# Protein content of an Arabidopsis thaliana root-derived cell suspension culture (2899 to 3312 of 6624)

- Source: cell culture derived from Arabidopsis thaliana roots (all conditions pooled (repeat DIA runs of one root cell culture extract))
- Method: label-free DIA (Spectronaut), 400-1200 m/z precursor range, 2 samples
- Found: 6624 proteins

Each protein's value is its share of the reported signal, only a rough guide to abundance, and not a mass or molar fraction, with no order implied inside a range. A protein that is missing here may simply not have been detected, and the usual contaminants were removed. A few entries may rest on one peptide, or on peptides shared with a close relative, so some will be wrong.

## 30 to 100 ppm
Symbol,Accession,Description
4CL2,Q9S725,4-coumarate--CoA ligase 2
AAE13,Q8H151,Malonate--CoA ligase
AARE,Q84LM4,Acylamino-acid-releasing enzyme
ABCC4,Q7DM58,ABC transporter C family member 4
ACA10,Q9SZR1,"Calcium-transporting ATPase 10, plasma membrane-type"
ACLA-3,O80526,ATP-citrate synthase alpha chain protein 3
ADT2,Q9SSE7,"Arogenate dehydratase/prephenate dehydratase 2, chloroplastic"
AFPH2,Q9SV55,AFP homolog 2
AGO2,Q9SHF3,Protein argonaute 2
AHL23,O23620,AT-hook motif nuclear-localized protein 23
AHL3,Q9SB31,AT-hook motif nuclear-localized protein 3
AIR9,F4IIU4,187-kDa microtubule-associated protein AIR9
AKR4C9,Q0PGJ6,"NADPH-dependent aldo-keto reductase, chloroplastic"
APL2,P55230,"Glucose-1-phosphate adenylyltransferase large subunit 2, chloroplastic"
APR3,P92980,"5'-adenylylsulfate reductase 3, chloroplastic"
APS2,Q43870,ATP sulfurylase 2
APUM3,Q9ZW02,Pumilio homolog 3
ARID3,Q940Y3,AT-rich interactive domain-containing protein 3
ARID4,Q6NQ79,AT-rich interactive domain-containing protein 4
At1g02816,AT1G02816,Uncharacterized protein
AT1G03110.1,AT1G03110.1,
At1g05350,O23034,Ubiquitin-like modifier-activating enzyme 5
At1g07040,Q9LMJ7,"2-oxoadipate dioxygenase/decarboxylase, chloroplastic"
AT1G07170.1,AT1G07170.1,
At1g09870,AT1G09870,Multiple inositol polyphosphate phosphatase 1
At1g10490,Q9XIK4,RNA cytidine acetyltransferase 1
At1g12830,AT1G12830,F13K23.8 protein
AT1G14130.1,AT1G14130.1,
At1g15060,AT1G15060,Alpha/beta hydrolase family protein
At1g15270,AT1G15270,Uncharacterized protein At1g15270
At1g16560,AT1G16560,Post-GPI attachment to proteins factor 3
At1g16870,AT1G16870,Small ribosomal subunit protein mS29
At1g20430,AT1G20430,Uncharacterized protein
At1g23440,AT1G23440,(thale cress) hypothetical protein
At1g27190,O04567,Probable inactive receptor kinase At1g27190
At1g28540,AT1G28540,(thale cress) hypothetical protein
At1g32760,AT1G32760,At1g32760
At1g42480,AT1G42480,TLR4 regulator/MIR-interacting MSAP protein
At1g47640,AT1G47640,BOS complex subunit TMEM147
At1g48950,AT1G48950,Uncharacterized protein
At1g51160,AT1G51160,Trafficking protein particle complex subunit
At1g52780,AT1G52780,RING-type E3 ubiquitin transferase
At1g53645,AT1G53645,Uncharacterized protein At1g53645
At1g55450,AT1G55450,S-adenosyl-L-methionine-dependent methyltransferases superfamily protein
At1g55840,AT1G55840,At1g55840/F14J16_2
At1g60770,O22714,Large ribosomal subunit protein mL101 (rPPR4)
AT1G61990.1,AT1G61990.1,
At1g66070,AT1G66070,Eukaryotic translation initiation factor 3 subunit J
At1g67360,Q9FYF7,REF/SRPP-like protein At1g67360
AT1G74910.1,AT1G74910.1,
At1g75530,AT1G75530,Forkhead-associated (FHA) domain-containing protein
At1g76200,Q8LDK3,NADH dehydrogenase [ubiquinone] 1 beta subcomplex subunit 2
AT1G78880.1,AT1G78880.1,
At2g02510,O64725,NADH dehydrogenase [ubiquinone] 1 beta subcomplex subunit 3-A
At2g03140,AT2G03140,Alpha/beta-Hydrolases superfamily protein
At2g03820,AT2G03820,60S ribosomal export protein NMD3
At2g14880,AT2G14880,DM2 domain-containing protein
At2g16460,AT2G16460,Uncharacterized protein
At2g18330,AT2G18330,AAA-type ATPase family protein
At2g18990,O64628,Thioredoxin domain-containing protein 9 homolog
At2g20330,AT2G20330,At2g20330/F11A3.12
At2g23370,AT2G23370,Cyclin delta-3
At2g24420,AT2G24420,AT2G24420 protein
At2g25670,AT2G25670,(thale cress) hypothetical protein
At2g25730,AT2G25730,Zinc finger FYVE domain protein
At2g28430,AT2G28430,At2g28430/T1B3.5
AT2G32090.1,AT2G32090.1,
At2g34357,AT2G34357,ARM repeat superfamily protein
At2g35900,AT2G35900,Mal d 1-associated protein
At2g40600,AT2G40600,Appr-1-p processing enzyme family protein
At2g40980,AT2G40980,At2g40980
At2g44525,AT2G44525,NADH dehydrogenase [ubiquinone] 1 alpha subcomplex assembly factor 3
At2g44640,AT2G44640,Expressed protein
At2g47690/At3g62790,O82238,NADH dehydrogenase [ubiquinone] iron-sulfur protein 5-A
AT2G47960.1,AT2G47960.1,
At3g03060,AT3G03060,AAA+ ATPase domain-containing protein
At3g03570,AT3G03570,(thale cress) hypothetical protein
At3g04930,Q9CAV7,Probable transcription factor At3g04930
AT3G05090.1,AT3G05090.1,
At3g05280,AT3G05280,Protein YIP
At3g07170,AT3G07170,AT3G07170 protein
At3g07660,AT3G07660,Flocculation protein (DUF1296)
At3g07810,AT3G07810,Putative RNA-binding protein
At3g09100,AT3G09100,mRNA guanylyltransferase
At3g09490,AT3G09490,Uncharacterized protein
At3g12030,AT3G12030,Calcium load-activated calcium channel
At3g12180,Q9C7D7,Protein cornichon homolog 1
AT3G12480.1,AT3G12480.1,
At3g12650,AT3G12650,Transmembrane protein
At3g18410,Q94C12,NADH dehydrogenase [ubiquinone] 1 beta subcomplex subunit 10-B
At3g18790,AT3G18790,(thale cress) hypothetical protein
At3g20800,AT3G20800,Cell differentiation protein RCD1 homolog
At3g25680,AT3G25680,SLH domain protein
At3g26450,AT3G26450,"Major latex protein, putative"
At3g27030,AT3G27030,Transmembrane protein
At3g32930,AT3G32930,"6,7-dimethyl-8-ribityllumazine synthase"
At3g46220,Q9LX73,E3 UFM1-protein ligase 1 homolog
At3g48410,AT3G48410,Alpha/beta-Hydrolases superfamily protein
AT3G52500.1,AT3G52500.1,
At3g52610,AT3G52610,GATA zinc finger protein
At3g53560,AT3G53560,Uncharacterized protein
At3g53970,Q9M330,Probable proteasome inhibitor
At3g54350,AT3G54350,(thale cress) hypothetical protein
At3g55590,Q9M2S0,Probable mannose-1-phosphate guanylyltransferase 2
At3g56120,Q93YU6,tRNA (guanine(37)-N(1))-methyltransferase 1
At3g58600,AT3G58600,Adaptin ear-binding coat-associated protein 1 NECAP-1
At3g62450,AT3G62450,(thale cress) hypothetical protein
At3g62560,AT3G62560,small monomeric GTPase
At3g62580,AT3G62580,Late embryogenesis abundant protein (LEA) family protein
At4g00090,AT4G00090,AT4g00090/F6N15_8
At4g02290,O81416,Endoglucanase 17
At4g02340,AT4G02340,soluble epoxide hydrolase
At4g03200,AT4G03200,Uncharacterized protein At4g03200
At4g04940,AT4G04940,Transducin family protein / WD-40 repeat family protein
At4g12070,AT4G12070,Uncharacterized protein At4g12070/F16J13_140
At4g12790,AT4G12790,GPN-loop GTPase 3
At4g13720,Q8L968,Inosine triphosphate pyrophosphatase
At4g15640,AT4G15640,Adenylyl cyclase
At4g15770,AT4G15770,At4g15770
At4g23885,AT4G23885,Uncharacterized protein
At4g25315,AT4G25315,Uncharacterized protein
At4g26550,AT4G26550,Vesicle transport protein
At4g27640,AT4G27640,AT4G27640 protein
At4g27720.1,AT4G27720.1,Molybdate-anion transporter
At4g28480,AT4G28480,DNAJ heat shock family protein
At4g32960,AT4G32960,BRISC and BRCA1-A complex member 1
At4g33625,AT4G33625,At4g33625
At4g34290,AT4G34290,(thale cress) hypothetical protein
At4g35360,AT4G35360,Pantothenate kinase
AT4G37370.1,AT4G37370.1,
At4g38370,AT4G38370,Phosphoglycerate mutase family protein
At5g03345,Q2HIM5,Membrane magnesium transporter
At5g03430,AT5G03430,FAD synthase
At5g05180,AT5G05180,"Myosin heavy chain, striated protein"
At5g05360,AT5G05360,At5g05360
AT5G05480.1,AT5G05480.1,
AT5G08540.1,AT5G08540.1,
AT5G08580.1,AT5G08580.1,
At5g09390,AT5G09390,OCRE domain-containing protein
AT5G09840.1,AT5G09840.1,
At5g11900,AT5G11900,Translation machinery-associated protein 22
At5g12410,AT5G12410,THUMP domain-containing protein
At5g14105,AT5G14105,Transmembrane protein
At5g16060,AT5G16060,COX assembly mitochondrial protein
AT5G16660.1,AT5G16660.1,
At5g18230,AT5G18230,Uncharacterized protein At5g18230
At5g18400,Q8L7Z3,Anamorsin homolog
At5g19150,Q94AF2,ATP-dependent (S)-NAD(P)H-hydrate dehydratase
At5g19750,AT5G19750,Peroxisomal membrane 22 kDa (Mpv17/PMP22) family protein
At5g20060,AT5G20060,Alpha/beta-Hydrolases superfamily protein
At5g24690,AT5G24690,Uncharacterized protein At5g24690
At5g24710,AT5G24710,Uncharacterized protein At5g24710
At5g25590,AT5G25590,Uncharacterized protein
At5g27220,AT5G27220,Frigida-like protein
At5g38890,AT5G38890,At5g38890
At5g42220,AT5G42220,AT5g42220/K5J14_2
At5g42770,AT5G42770,(thale cress) hypothetical protein
At5g44320,AT5G44320,Eukaryotic translation initiation factor 3 subunit D
At5g45510,Q8VZC7,Probable disease resistance protein At5g45510
At5g50680,AT5G50680,Ubiquitin activating enzyme
AT5G52210.1,AT5G52210.1,
At5g55530,AT5G55530,(thale cress) hypothetical protein
At5g62930,Q9FM04,GDSL esterase/lipase At5g62930
At5g64030,Q8L7V3,Probable methyltransferase PMT26
At5g64400,AT5G64400,(thale cress) hypothetical protein
At5g66530,AT5G66530,glucose-6-phosphate 1-epimerase
ATJ2,P42825,Chaperone protein dnaJ 2
atpB,P19366,"ATP synthase subunit beta, chloroplastic"
ATR2,Q9SUM3,NADPH--cytochrome P450 reductase 2
AXR1,P42744,NEDD8-activating enzyme E1 regulatory subunit AXR1
AXS1,Q9ZUY6,UDP-D-apiose/UDP-D-xylose synthase 1
BGLU25,O82772,Probable inactive beta-glucosidase 25
BIR2,Q9LSI9,Inactive LRR receptor-like serine/threonine-protein kinase BIR2
BOLA2,Q9FIC3,Protein BOLA2
BSK7,F4I3M3,Serine/threonine-protein kinase BSK7
BSL2,Q9SJF0,Serine/threonine-protein phosphatase BSL2
CAMTA5,O23463,Calmodulin-binding transcription activator 5
CAND7,F4JY11,Protein CANDIDATE G-PROTEIN COUPLED RECEPTOR 7
CAR1,Q9FHP6,Protein C2-DOMAIN ABA-RELATED 1
CBC2,Q9FGB1,Serine/threonine-protein kinase 52
CBP60B,Q9FKL6,Calmodulin-binding protein 60 B
CCT6B,Q8L7N0,T-complex protein 1 subunit zeta 2
CEL3,Q9C9H5,Endoglucanase 9
CER3,Q8H1Z0,Very-long-chain aldehyde decarbonylase CER3
CID2,Q94AR4,Polyadenylate-binding protein-interacting protein 2
CIP1,F4JZY1,COP1-interactive protein 1
CKL2,Q9CAI5,Casein kinase 1-like protein 2
CLPB4,Q8VYJ7,"Chaperone protein ClpB4, mitochondrial"
CLPP6,Q9SAA2,"ATP-dependent Clp protease proteolytic subunit 6, chloroplastic"
COG1,Q9FFF3,Conserved oligomeric Golgi complex subunit 1
COG2,F4JRR1,Conserved oligomeric Golgi complex subunit 2
COR413PM2,Q9SVL6,Cold-regulated 413 plasma membrane protein 2
CPN10-2,O80504,"10 kDa chaperonin 2, chloroplastic"
CPN60B2,Q9LJE4,"Chaperonin 60 subunit beta 2, chloroplastic"
CRR21,Q9FM64,"Pentatricopeptide repeat-containing protein At5g55740, chloroplastic"
CSD2,O78310,"Superoxide dismutase [Cu-Zn] 2, chloroplastic"
CSN6B,Q8W1P0,COP9 signalosome complex subunit 6b
CSN8,P43255,COP9 signalosome complex subunit 8
CTN,F4I2J8,Splicing factor Cactin
CXE5,Q9FX94,Probable carboxylesterase 5
CYB561B,Q9SWS1,Transmembrane ascorbate ferrireductase 2
CYCB1-4,O48790,Cyclin-B1-4
CYP18-2,Q9SIH1,Peptidyl-prolyl cis-trans isomerase CYP18-2
CYP20-1,Q9SP02,Peptidyl-prolyl cis-trans isomerase CYP20-1
CYP71B37,Q9LIP3,Cytochrome P450 71B37
DAAT,Q8L493,"D-amino-acid transaminase, chloroplastic"
DEGP9,Q9FL12,Protease Do-like 9
DGR2,Q94F20,"Protein DUF642 L-GALACTONO-1,4-LACTONE-RESPONSIVE GENE 2"
DHAR3,Q8LE52,"Glutathione S-transferase DHAR3, chloroplastic"
DPE2,Q8RXD9,4-alpha-glucanotransferase DPE2
DRP3A,Q8S944,Dynamin-related protein 3A
DRT101,P57750,Phosphoacetylglucosamine mutase
DSK2B,Q9SII8,Ubiquitin domain-containing protein DSK2b
DUF2,F4I8W1,DUF724 domain-containing protein 2
DWF5,Q9LDU6,7-dehydrocholesterol reductase
EIF4E1,O23252,Eukaryotic translation initiation factor 4E-1
EXLA2,Q9SVE5,Expansin-like A2
EXPA13,Q9M9P0,Expansin-A13
EXPA6,Q38865,Expansin-A6
FAN1,Q5XVJ4,Fanconi-associated nuclease 1 homolog
FATA,Q42561,"Oleoyl-acyl carrier protein thioesterase 1, chloroplastic"
FATA2,Q9SV64,"Oleoyl-acyl carrier protein thioesterase 2, chloroplastic"
FAX1,Q93V66,"Protein FATTY ACID EXPORT 1, chloroplastic"
FD3,Q9ZQG8,"Ferredoxin-3, chloroplastic"
FH,Q9ZR07,"Frataxin, mitochondrial"
FIP37,Q9ZSZ8,FKBP12-interacting protein of 37 kDa
FIS1A,Q9M1J1,Mitochondrial fission 1 protein A
FKBP13,Q9SCY2,"Peptidyl-prolyl cis-trans isomerase FKBP13, chloroplastic"
FLA18,Q93W32,Fasciclin-like arabinogalactan protein 18
GAUT7,Q9ZVI7,Probable galacturonosyltransferase 7
GC6,B0F9L4,Golgin candidate 6
GCD1,Q9LVA9,Small ribosomal subunit protein mS75
GCP3,Q9FG37,Gamma-tubulin complex component 3
GCS2,Q84M89,Alpha-glucosidase 2
GDPDL3,Q9SZ11,Glycerophosphodiester phosphodiesterase GDPDL3
GFA2,Q8GWW8,"Chaperone protein dnaJ GFA2, mitochondrial"
GLP4,P94014,Germin-like protein subfamily 2 member 1
gpmA1,Q9LM13,"2,3-bisphosphoglycerate-dependent phosphoglycerate mutase 1"
GPX2,O04922,Probable glutathione peroxidase 2
GPX8,Q8LBU2,Probable glutathione peroxidase 8
GR1,Q9ZRT1,Protein gamma response 1
GRF12,Q9C5W6,14-3-3-like protein GF14 iota
GRP23,Q9SY69,Pentatricopeptide repeat-containing protein At1g10270
GSNAP,Q9SPE5,Gamma-soluble NSF attachment protein
GSTL1,Q6NLB0,Glutathione S-transferase L1
GSTT1,Q9ZRT5,Glutathione S-transferase T1
HCC1,Q8VYP0,"Protein SCO1 homolog 1, mitochondrial"
HEMC,Q43316,"Porphobilinogen deaminase, chloroplastic"
HISN1B,Q8GSJ1,"ATP phosphoribosyltransferase 2, chloroplastic"
HISN8,Q9C5U8,"Histidinol dehydrogenase, chloroplastic"
HOS1,Q84JU6,E3 ubiquitin-protein ligase HOS1
HSP90-4,O03986,Heat shock protein 90-4
HY5,O24646,Transcription factor HY5
ILR1,P54968,IAA-amino acid hydrolase ILR1
IPP1,Q38929,"Isopentenyl-diphosphate Delta-isomerase I, chloroplastic"
ISA3,Q9M0S5,"Isoamylase 3, chloroplastic"
ISPG,F4K0E8,"4-hydroxy-3-methylbut-2-en-1-yl diphosphate synthase (ferredoxin), chloroplastic"
ITPK1,Q9SBA5,Inositol-tetrakisphosphate 1-kinase 1
ITPK4,O80568,"Inositol 1,3,4-trisphosphate 5/6-kinase 4"
JAL46,Q9LTA8,Jacalin-related lectin 46
JMJ14,Q8GUI6,Lysine-specific demethylase JMJ14
KCS5,Q9C6L5,3-ketoacyl-CoA synthase 5
KEA1,Q9ZTZ7,"K(+) efflux antiporter 1, chloroplastic"
KEG,Q9FY48,E3 ubiquitin-protein ligase KEG
KIN14B,Q9FKP4,Kinesin-like protein KIN-14B
KOC1,Q8RWX4,Protein KINASE OF THE OUTER CHLOROPLAST MEMBRANE 1
KU80,Q9FQ09,ATP-dependent DNA helicase 2 subunit KU80
LACS8,Q9SJD4,Long chain acyl-CoA synthetase 8
LCD,Q9M1R1,L-cysteine desulfhydrase
LDL1,Q8VXV7,Lysine-specific histone demethylase 1 homolog 1
LECRKS1,Q9M9E0,L-type lectin-domain containing receptor kinase S.1
LFR,Q9LS90,Armadillo repeat-containing protein LFR
LIGB,Q949R4,Extradiol ring-cleavage dioxygenase
LSM4,F4K4E3,Sm-like protein LSM4
LSM5,Q9FKB0,Sm-like protein LSM5
LUG,Q9FUY2,Transcriptional corepressor LEUNIG
M3KE1,Q9LJD8,MAP3K epsilon protein kinase 1
MAG5,Q9FGK9,Protein transport protein SEC16A homolog
MAP1A,Q9SLN5,Methionine aminopeptidase 1A
MAP70.2,Q8L7S4,Microtubule-associated protein 70-2
MBD11,Q9LW00,Methyl-CpG-binding domain-containing protein 11
MCCB,Q9LDD8,"Methylcrotonoyl-CoA carboxylase beta chain, mitochondrial"
MCM3,Q9FL33,DNA replication licensing factor MCM3
MCTP16,Q9FJG3,Multiple C2 domain and transmembrane region protein 16
MEFG1,Q9C641,"Elongation factor G-1, mitochondrial"
MORF3,Q84JZ6,"Multiple organellar RNA editing factor 3, mitochondrial"
MPP10,Q9FJY5,M phase phosphoprotein 10
MSSP2,Q8LPQ8,Monosaccharide-sensing protein 2
MVP1,Q7XA74,Inactive GDSL esterase/lipase-like protein 25
NAT6,Q27GI3,Nucleobase-ascorbate transporter 6
ND6,P60497,NADH-ubiquinone oxidoreductase chain 6
NDA1,Q8GWA1,"Internal alternative NAD(P)H-ubiquinone oxidoreductase A1, mitochondrial"
NLE1,Q9FLX9,Notchless protein homolog
NRPB7,P38421,DNA-directed RNA polymerase II subunit 7
NRPB9A,Q6NLH0,"DNA-directed RNA polymerases II, IV and V subunit 9A"
NUDT9,Q8VYR2,Nudix hydrolase 9
NUP43,Q24JJ9,Nuclear pore complex protein NUP43
NUP54,Q8GYF7,Nuclear pore complex protein NUP54
NUP85,Q8RXH2,Nuclear pore complex protein NUP85
NUP93B,F4J284,Nuclear pore complex protein NUP93B
NUP96,Q8LLD0,Nuclear pore complex protein NUP96
OSCA1.8,Q9FVQ5,Hyperosmolality-gated Ca2+ permeable channel 1.8
OVA2,Q8RXK8,"Isoleucine--tRNA ligase, chloroplastic/mitochondrial"
OVA6,Q9FYR6,"Proline--tRNA ligase, chloroplastic/mitochondrial"
P5CSB,P54888,Delta-1-pyrroline-5-carboxylate synthase B
PAM16L2,Q93VV9,Mitochondrial import inner membrane translocase subunit PAM16 like 2
PAP9,Q9M2P7,"Probable plastid-lipid-associated protein 9, chloroplastic"
PAT24,Q52T38,Protein S-acyltransferase 24
PDCB1,Q9FNQ2,PLASMODESMATA CALLOSE-BINDING PROTEIN 1
PDIL5-2,Q94F09,Protein disulfide-isomerase 5-2
PER50,Q43731,Peroxidase 50
PER52,Q9FLC0,Peroxidase 52
PFD1,Q94AF7,Prefoldin subunit 1
PFK4,Q9FKG3,"ATP-dependent 6-phosphofructokinase 4, chloroplastic"
PFP-BETA1,Q8W4M5,Pyrophosphate--fructose 6-phosphate 1-phosphotransferase subunit beta 1
PGLP2,Q8GWU0,Phosphoglycolate phosphatase 2
PIRL9,Q8VYG9,Plant intracellular Ras-group-related LRR protein 9
PKP3,Q93Z53,"Plastidial pyruvate kinase 3, chloroplastic"
PLDGAMMA1,Q9T053,Phospholipase D gamma 1
PME43,O23447,Putative pectinesterase/pectinesterase inhibitor 43
PMEI9,Q9SI72,Pectinesterase inhibitor 9
PNG1,Q9FGY9,Peptide-N(4)-(N-acetyl-beta-glucosaminyl)asparagine amidase
PNP1,Q8GZQ3,"Polyribonucleotide nucleotidyltransferase 1, chloroplastic"
PP2A4,P48578,Serine/threonine-protein phosphatase PP2A-4 catalytic subunit
PPA4,Q9LFF9,Soluble inorganic pyrophosphatase 4
PPRD2,Q9SI62,Polyprenal reductase 2
PRH,P48785,Pathogenesis-related homeodomain protein
PRP31,Q8RXN6,U4/U6 small nuclear ribonucleoprotein Prp31 homolog
PUB12,Q9ZV31,U-box domain-containing protein 12
PUX1,Q9LK22,Plant UBX domain-containing protein 1
PUX10,Q9M0N1,Plant UBX domain-containing protein 10
PWP2,Q8VYZ5,Periodic tryptophan protein 2
PYD3,Q8H183,Beta-ureidopropionase
RABA1D,Q9SN35,Ras-related protein RABA1d
RABA5C,P28187,Ras-related protein RABA5c
RAD23B,Q84L33,Ubiquitin receptor RAD23b
RAE1,Q38942,Protein RAE1
RALFL5,A8MQI8,Protein RALF-like 5
RE,B9DFK5,"Protein RETICULATA, chloroplastic"
REM19,Q9XIB5,B3 domain-containing protein REM19
RER2,Q9C9Z3,"Protein RETICULATA-RELATED 2, chloroplastic"
RGLG1,Q9SS90,E3 ubiquitin-protein ligase RGLG1
RGTB1,Q84J75,Geranylgeranyl transferase type-2 subunit beta 1
RH20,Q9C718,DEAD-box ATP-dependent RNA helicase 20
RH42,Q8H0U8,DEAD-box ATP-dependent RNA helicase 42
RH5,Q9C551,DEAD-box ATP-dependent RNA helicase 5
RH52,Q9M2F9,DEAD-box ATP-dependent RNA helicase 52
RHIP1,Q84K90,RGS1-HXK1-interacting protein 1
RID1,F4IE66,Pre-mRNA-splicing factor ATP-dependent RNA helicase DEAH10
RNJ,Q84W56,Ribonuclease J
RPA2A,Q9ZQ19,Replication protein A 32 kDa subunit A
RPL7A,Q9SAI5,Large ribosomal subunit protein uL30z
RPS2,Q9GCB9,Small ribosomal subunit protein uS2m
RPS3,Q95749,Small ribosomal subunit protein uS3m
RRP41L,A2RVK7,Exosome complex component RRP41-like
RRP45B,Q9M209,Exosome complex component RRP45B
RSZ21,O81127,Serine/arginine-rich splicing factor RSZ21
SAC7,Q9C5G5,Phosphoinositide phosphatase SAC7
SCP2,Q9FMN0,Sterol carrier protein 2
SCPL25,Q8L9Y0,Serine carboxypeptidase-like 25
SDH4,Q941A0,"Succinate dehydrogenase subunit 4, mitochondrial"
SDHAF2,Q9FI44,"Succinate dehydrogenase assembly factor 2, mitochondrial"
SEC221,Q94AU2,25.3 kDa vesicle transport protein SEC22-1
SEC23B,Q8H0S3,Protein transport protein SEC23 B
SEC24C,Q9M081,Protein transport protein SEC24 C
SGPP,Q9ZVJ5,Haloacid dehalogenase-like hydrolase domain-containing protein Sgpp
SH3P2,Q8VWF1,SH3 domain-containing protein 2
SLP2,Q944L7,Shewanella-like protein phosphatase 2
SPPA,Q9C9C0,"Serine protease SPPA, chloroplastic"
SR45,Q9SEE9,Serine/arginine-rich splicing factor SR45
SSL9,Q9M1J6,Protein STRICTOSIDINE SYNTHASE-LIKE 9
SUFE1,Q84W65,"SufE-like protein 1, chloroplastic/mitochondrial"
SUN1,Q9FF75,SUN domain-containing protein 1
SWA1,O82266,Protein SLOW WALKER 1
SWA2,F4IDC2,Protein SLOW WALKER 2
SYNC3,Q9SSK1,"Asparagine--tRNA ligase, cytoplasmic 3"
SYNO,O48593,"Asparagine--tRNA ligase, chloroplastic/mitochondrial"
SYP122,Q9SVC2,Syntaxin-122
TFCB,Q67Z52,Tubulin-folding cofactor B
TGA2,P43273,Transcription factor TGA2
TGD2,Q9LTR2,"Protein TRIGALACTOSYLDIACYLGLYCEROL 2, chloroplastic"
THY-2,Q05763,Bifunctional dihydrofolate reductase-thymidylate synthase 2
TIF4A-3,Q9CAI7,Eukaryotic initiation factor 4A-3
TIM14-3,Q9LYY2,Mitochondrial import inner membrane translocase subunit TIM14-3
TIP2-1,Q41951,Aquaporin TIP2-1
TMN9,Q9C5N2,Transmembrane 9 superfamily member 9
TOM20-4,P82805,Mitochondrial import receptor subunit TOM20-4
TON1A,Q9FQ25,Protein TONNEAU 1a
TOPP8,O82734,Serine/threonine-protein phosphatase PP1 isozyme 8
TOR,Q9FR53,Serine/threonine-protein kinase TOR
TRX2,Q38879,Thioredoxin H2
TRXM2,Q9SEU8,"Thioredoxin M2, chloroplastic"
TTG1,Q9XGN1,Protein TRANSPARENT TESTA GLABRA 1
U2AF65B,Q8L716,Splicing factor U2af large subunit B
UAH,Q8VXY9,Ureidoglycolate hydrolase
UEV1A,Q93YP0,Ubiquitin-conjugating enzyme E2 variant 1A
UGT71B1,Q9LSY9,UDP-glycosyltransferase 71B1
UGT89C1,Q9LNE6,Flavonol 7-O-rhamnosyltransferase
UGT92A1,Q9LXV0,UDP-glycosyltransferase 92A1
UREG,O64700,Urease accessory protein G
VHA-d1,Q9LJI5,V-type proton ATPase subunit d1
VLN2,O81644,Villin-2
VPS26A,Q9FJD0,Vacuolar protein sorting-associated protein 26A
VPS51,Q0WQ75,Vacuolar protein sorting-associated protein 51 homolog
VPS52,Q94KD3,Vacuolar protein sorting-associated protein 52 A
VPS53,Q0WQF4,Vacuolar protein sorting-associated protein 53 A
VTI11,Q9SEL6,Vesicle transport v-SNARE 11
WDR55,O80775,WD repeat-containing protein 55
WHY2,Q8VYF7,"Single-stranded DNA-binding protein WHY2, mitochondrial"
WRKY1,Q9SI37,WRKY transcription factor 1
XI-H,F4JM19,Myosin-14
XPO1B,F4IZR5,Protein EXPORTIN 1B
XXT2,O22775,Xyloglucan 6-xylosyltransferase 2
YLMG1-1,Q9SRS3,"YlmG homolog protein 1-1, chloroplastic"